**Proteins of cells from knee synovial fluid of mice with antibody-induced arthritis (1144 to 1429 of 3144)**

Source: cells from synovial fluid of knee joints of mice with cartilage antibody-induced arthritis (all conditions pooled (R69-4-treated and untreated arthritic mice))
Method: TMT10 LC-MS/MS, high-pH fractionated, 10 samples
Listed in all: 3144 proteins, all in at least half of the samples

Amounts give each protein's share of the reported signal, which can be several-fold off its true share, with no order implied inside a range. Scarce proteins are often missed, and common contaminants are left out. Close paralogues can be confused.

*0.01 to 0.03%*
symbol,protein
Abracl,Costars family protein ABRACL
Acaa1a/Acaa1b,"3-ketoacyl-CoA thiolase A, peroxisomal"
Acap2,"Arf-GAP with coiled-coil, ANK repeat and PH domain-containing protein 2"
Acat1,"Acetyl-CoA acetyltransferase, mitochondrial"
Acp1,Low molecular weight phosphotyrosine protein phosphatase
Actl6a,Actin-like protein 6A
Acyp1,Acylphosphatase-1
Add3,Class II aldolase/adducin N-terminal domain-containing protein
Ago2,Protein argonaute-2
Agps,"Alkyldihydroxyacetonephosphate synthase, peroxisomal"
Aimp2,Aminoacyl tRNA synthase complex-interacting multifunctional protein 2
Aldh16a1,Aldehyde dehydrogenase family 16 member A1
Alox15,Polyunsaturated fatty acid lipoxygenase ALOX15
Ankrd13a,Ankyrin repeat domain-containing protein 13A
Ap2a1,AP-2 complex subunit alpha-1
Apex1,DNA repair nuclease/redox regulator APEX1
Apom,Apolipoprotein M
App,Amyloid-beta precursor protein
Arf6,ADP-ribosylation factor 6
Arfgef2,Brefeldin A-inhibited guanine nucleotide-exchange protein 2
Arfip1,Arfaptin-1
Asl,Argininosuccinate lyase
Atg3,Ubiquitin-like-conjugating enzyme ATG3
Atp1b3,Sodium/potassium-transporting ATPase subunit beta-3
Atp5pf,"ATP synthase peripheral stalk subunit F6, mitochondrial"
Atp6v1d,V-type proton ATPase subunit D
Atp6v1f,V-type proton ATPase subunit F
Bcat2,"Branched-chain-amino-acid aminotransferase, mitochondrial"
Bclaf1,Bcl-2-associated transcription factor 1
Btf3,Transcription factor BTF3
C1qa,Complement C1q subcomponent subunit A
C1qbp,"Complement component 1 Q subcomponent-binding protein, mitochondrial"
C1s1,Complement C1s-1 subcomponent
C8g,Complement component C8 gamma chain
Cacybp,Calcyclin-binding protein
Capn2,Calpain-2 catalytic subunit
Card9,Caspase recruitment domain-containing protein 9
Cc2d1b,Coiled-coil and C2 domain-containing protein 1B
Cd36,Platelet glycoprotein 4
Cd5l,CD5 antigen-like
Cd68,Macrosialin
Cdv3,Protein CDV3
Ceacam1,Cell adhesion molecule CEACAM1
Cfd,Complement factor D
Chdh,"Choline dehydrogenase, mitochondrial"
Chmp2a,Charged multivesicular body protein 2a
Chmp4b,Charged multivesicular body protein 4b
Ciapin1,Anamorsin
Clec12a,C-type lectin domain family 12 member A
Cmas,N-acylneuraminate cytidylyltransferase
Cnbp,CCHC-type zinc finger nucleic acid binding protein
Comp,Cartilage oligomeric matrix protein
Copg1,Coatomer subunit gamma-1
Cops3,COP9 signalosome complex subunit 3
Cox5a,"Cytochrome c oxidase subunit 5A, mitochondrial"
Cox5b,"Cytochrome c oxidase subunit 5B, mitochondrial"
Cpb2,Carboxypeptidase B2
Cpt1a,"Carnitine O-palmitoyltransferase 1, liver isoform"
Csrp1,Cysteine and glycine-rich protein 1
Ctps1,CTP synthase 1
Ctsa,Lysosomal protective protein
Ctsh,Pro-cathepsin H
Cxcr2,C-X-C chemokine receptor type 2
Cybc1,Cytochrome b-245 chaperone 1
Cyp4f3,Cytochrome P450 4F3
Dazap1,DAZ-associated protein 1
Ddi2,Protein DDI1 homolog 2
Ddx1,ATP-dependent RNA helicase DDX1
Def6,Differentially expressed in FDCP 6
Dera,Deoxyribose-phosphate aldolase
Dnajc9,DnaJ homolog subfamily C member 9
Dock5,Dedicator of cytokinesis protein 5
Dync1li1,Cytoplasmic dynein 1 light intermediate chain 1
Echs1,"Enoyl-CoA hydratase, mitochondrial"
Ecpas,Proteasome adapter and scaffold protein ECM29
Ehd4,EH domain-containing protein 4
Eif3g,Eukaryotic translation initiation factor 3 subunit G
Eif4g2,Eukaryotic translation initiation factor 4 gamma 2
Epb42,Protein 4.2
Ermp1,Endoplasmic reticulum metallopeptidase 1
F12,Coagulation factor XII
Fam107b,Protein FAM107B
Farsb,Phenylalanine--tRNA ligase beta subunit
Fbl,rRNA 2'-O-methyltransferase fibrillarin
Fcer1g,High affinity immunoglobulin epsilon receptor subunit gamma
Fhip2a,FHF complex subunit HOOK interacting protein 2A
Fis1,Mitochondrial fission 1 protein
Fnbp1,Formin-binding protein 1
Frg1,Protein FRG1
Ftl1,Ferritin light chain 1
Fyb1,FYN-binding protein 1
Gabarap/Gabarapl1,Gamma-aminobutyric acid receptor-associated protein
Gclm,Glutamate--cysteine ligase regulatory subunit
Gcn1,Stalled ribosome sensor GCN1
Glrx3,Glutaredoxin-3
Gltp,Glycolipid transfer protein
Glyr1,Cytokine-like nuclear factor N-PAC
Gmip,GEM-interacting protein
Gmpr2,GMP reductase 2
Gnai3,Guanine nucleotide-binding protein G(i) subunit alpha-3
Gnas,Guanine nucleotide-binding protein G(s) subunit alpha isoforms short
Gnb1,Guanine nucleotide-binding protein G(I)/G(S)/G(T) subunit beta-1
Gps1,COP9 signalosome complex subunit 1
Gsdme,Gasdermin-E
Gstp1/Gstp2,Glutathione S-transferase P 1
H2-Q10,"H-2 class I histocompatibility antigen, Q10 alpha chain"
H3-3a/H3-5,Histone H3.3
Hadhb,"Trifunctional enzyme subunit beta, mitochondrial"
Hdac1,Histone deacetylase 1
Hip1r,Huntingtin-interacting protein 1-related protein
Hm13,Signal peptide peptidase
Hmgb3,High mobility group protein B3
Hnrnpdl,Heterogeneous nuclear ribonucleoprotein D-like
Hsd17b10,3-hydroxyacyl-CoA dehydrogenase type-2
Hsd17b4,Peroxisomal multifunctional enzyme type 2
Hvcn1,Voltage-gated hydrogen channel 1
Idh3a,"Isocitrate dehydrogenase [NAD] subunit alpha, mitochondrial"
Igf2r,Cation-independent mannose-6-phosphate receptor
Ilf3,Interleukin enhancer-binding factor 3
Immt,MICOS complex subunit Mic60
Impa2,Inositol monophosphatase 2
Isyna1,Inositol-3-phosphate synthase 1
Jchain,Immunoglobulin J chain
Kcnab2,Voltage-gated potassium channel subunit beta-2
Kiaa0513,Uncharacterized protein KIAA0513
Lars1,"Leucine--tRNA ligase, cytoplasmic"
Lbp,Lipopolysaccharide-binding protein
Ldhb,L-lactate dehydrogenase B chain
Lifr,Leukemia inhibitory factor receptor
Limd2,LIM domain-containing protein 2
Lrch4,Leucine-rich repeat and calponin homology domain-containing protein 4
Lrpap1,Alpha-2-macroglobulin receptor-associated protein
Lrrk2,Leucine-rich repeat serine/threonine-protein kinase 2
Lsm6,U6 snRNA-associated Sm-like protein LSm6
Lum,Lumican
Manba,Beta-mannosidase
Map2k3,Dual specificity mitogen-activated protein kinase kinase 3
Mapk1,Mitogen-activated protein kinase 1
Marcksl1,MARCKS-related protein
Mark2,Serine/threonine-protein kinase MARK2
Mars1,"Methionine--tRNA ligase, cytoplasmic"
Masp1,Mannan-binding lectin serine protease 1
Mbl1,Mannose-binding protein A
Mcm4,DNA replication licensing factor MCM4
Mcm5,DNA replication licensing factor MCM5
Metap2,Methionine aminopeptidase 2
Mgst1,Microsomal glutathione S-transferase 1
Mmp25,Matrix metalloproteinase-25
Mocos,Molybdenum cofactor sulfurase
Mogs,Mannosyl-oligosaccharide glucosidase
Mpp1,55 kDa erythrocyte membrane protein
Msr1,Macrophage scavenger receptor types I and II
Mybbp1a,Myb-binding protein 1A
Mydgf,Myeloid-derived growth factor
Myh14,Myosin-14
Myo5a,Unconventional myosin-Va
Ncapg,"Non-SMC condensin I complex, subunit G"
Ndufa4,Cytochrome c oxidase subunit NDUFA4
Nhsl2,NHS-like protein 2
Nop58,Nucleolar protein 58
Nploc4,Nuclear protein localization protein 4 homolog
Nt5c,"5'(3')-deoxyribonucleotidase, cytosolic type"
Nt5c2,Cytosolic purine 5'-nucleotidase
Nup155,Nuclear pore complex protein Nup155
Nup205,Nucleoporin 205
Nup93,Nuclear pore complex protein Nup93
Nup98,Nuclear pore complex protein Nup98-Nup96
Ogdh,2-oxoglutarate dehydrogenase complex component E1
Ogfr,Opioid growth factor receptor
Orm2,Alpha-1-acid glycoprotein 2
Oxct1,"Succinyl-CoA:3-ketoacid coenzyme A transferase 1, mitochondrial"
Oxsr1,Serine/threonine-protein kinase OSR1
Pabpn1,Polyadenylate-binding protein 2
Pafah1b2,Platelet-activating factor acetylhydrolase IB subunit alpha2
Pcnp,PEST proteolytic signal-containing nuclear protein
Pdap1,28 kDa heat- and acid-stable phosphoprotein
Pdcd6,Programmed cell death protein 6
Pdha1,"Pyruvate dehydrogenase E1 component subunit alpha, somatic form, mitochondrial"
Pdlim2,PDZ and LIM domain protein 2
Pdlim7,PDZ and LIM domain protein 7
Pik3r1,Phosphatidylinositol 3-kinase regulatory subunit alpha
Pkn1,Serine/threonine-protein kinase N1
Plaa,Phospholipase A-2-activating protein
Polr2a,DNA-directed RNA polymerase II subunit RPB1
Ppil1,Peptidyl-prolyl cis-trans isomerase-like 1
Ppm1a,Protein phosphatase 1A
Ppp3r1,Calcineurin subunit B type 1
Ppp6r3,Serine/threonine-protein phosphatase 6 regulatory subunit 3
Prex1,"Phosphatidylinositol 3,4,5-trisphosphate-dependent Rac exchanger 1 protein"
Prg2,Bone marrow proteoglycan
Prkaa1,5'-AMP-activated protein kinase catalytic subunit alpha-1
Psmb10,Proteasome subunit beta type-10
Psmb5,Proteasome subunit beta type-5
Psmb9,Proteasome subunit beta type-9
Psmd14,26S proteasome non-ATPase regulatory subunit 14
Psmd4,26S proteasome non-ATPase regulatory subunit 4
Psmd5,26S proteasome non-ATPase regulatory subunit 5
Psmd7,26S proteasome non-ATPase regulatory subunit 7
Psmd8,26S proteasome non-ATPase regulatory subunit 8
Psmd9,26S proteasome non-ATPase regulatory subunit 9
Ptgs1,Prostaglandin G/H synthase 1
Ptms,Parathymosin
Rab18,Ras-related protein Rab-18
Rab1a,small monomeric GTPase
Rab35,Ras-related protein Rab-35
Rab4b,Ras-related protein Rab-4B
Rab5b,Ras-related protein Rab-5B
Rap1gds1,Rap1 GTPase-GDP dissociation stimulator 1
Rassf2,Ras association domain-containing protein 2
Rbm14,RNA-binding protein 14
Reep5,Receptor expression-enhancing protein 5
Rnasel,2-5A-dependent ribonuclease
Rock2,Rho-associated protein kinase 2
Rpl10/Rpl10l,Large ribosomal subunit protein uL16
Rpl15,Large ribosomal subunit protein eL15
Rpl19,Large ribosomal subunit protein eL19
Rpl22,Large ribosomal subunit protein eL22
Rpl23,Large ribosomal subunit protein uL14
Rpl27a,Large ribosomal subunit protein uL15
Rpl30,Large ribosomal subunit protein eL30
Rpl35,Large ribosomal subunit protein uL29
Rpl38,Large ribosomal subunit protein eL38
Rplp1,Large ribosomal subunit protein P1
Rps21,Small ribosomal subunit protein eS21
Rps23,Small ribosomal subunit protein uS12
Rps24,Small ribosomal subunit protein eS24
Rps28,Small ribosomal subunit protein eS28
Rps5,Small ribosomal subunit protein uS7
Rtcb,RNA-splicing ligase RtcB homolog
Rtn4,Reticulon-4
RTRAF,"RNA transcription, translation and transport factor protein"
Rufy1,RUN and FYVE domain-containing protein 1
Safb,Scaffold attachment factor B1
Samsn1,SAM domain-containing protein SAMSN-1
Sap18,Histone deacetylase complex subunit SAP18
Sec13,Protein SEC13 homolog
Selenop,Selenoprotein P
Serpina6,Corticosteroid-binding globulin
Sf3a3,Splicing factor 3A subunit 3
Sh3glb1,Endophilin-B1
Shmt2,"Serine hydroxymethyltransferase, mitochondrial"
Sipa1,Signal-induced proliferation-associated protein 1
Slc28a2,Sodium/nucleoside cotransporter 2
Slc3a2,Amino acid transporter heavy chain SLC3A2
Smap2,Stromal membrane-associated protein 2
Smpdl3a,Cyclic GMP-AMP phosphodiesterase SMPDL3A
Snrpa1,U2 small nuclear ribonucleoprotein A'
Snrpd3,Small nuclear ribonucleoprotein Sm D3
Snu13,NHP2-like protein 1
Snx12,Sorting nexin-12
Snx18,Sorting nexin-18
Sord,Sorbitol dehydrogenase
Sp100,Nuclear autoantigen Sp-100
Srm,Spermidine synthase
Srp68,Signal recognition particle subunit SRP68
Srsf10,Serine/arginine-rich splicing factor 10
Srsf7,Serine/arginine-rich splicing factor 7
Stim1,Stromal interaction molecule 1
Stk38,Serine/threonine-protein kinase 38
Strn,Striatin
Stt3a,Dolichyl-diphosphooligosaccharide--protein glycosyltransferase subunit STT3A
Suclg1,"Succinate--CoA ligase [ADP/GDP-forming] subunit alpha, mitochondrial"
Sumo2,Small ubiquitin-related modifier 2
Supt16h,FACT complex subunit SPT16
Synj1,Synaptojanin-1
Taok3,Serine/threonine-protein kinase TAO3
Tap1,Antigen peptide transporter 1
Tapbp,Tapasin
Tbca,Tubulin-specific chaperone A
Tbcb,Tubulin-folding cofactor B
Tecr,Very-long-chain enoyl-CoA reductase
Tiprl,TIP41-like protein
Tmed7,Transmembrane emp24 domain-containing protein 7
Tnfaip8,Tumor necrosis factor alpha-induced protein 8
Tollip,Toll-interacting protein
Tomm70,Mitochondrial import receptor subunit TOM70
Tspo,Translocator protein
Uap1,UDP-N-acetylhexosamine pyrophosphorylase
Ubap2l,Ubiquitin-associated protein 2-like
Ube2d2,Ubiquitin-conjugating enzyme E2 D2
Uchl5,Ubiquitin carboxyl-terminal hydrolase isozyme L5
Ugdh,UDP-glucose 6-dehydrogenase
Uqcrfs1,"Cytochrome b-c1 complex subunit Rieske, mitochondrial"
Usp7,Ubiquitin carboxyl-terminal hydrolase 7
Vsir,V-type immunoglobulin domain-containing suppressor of T-cell activation
Wars1,"Tryptophan--tRNA ligase, cytoplasmic"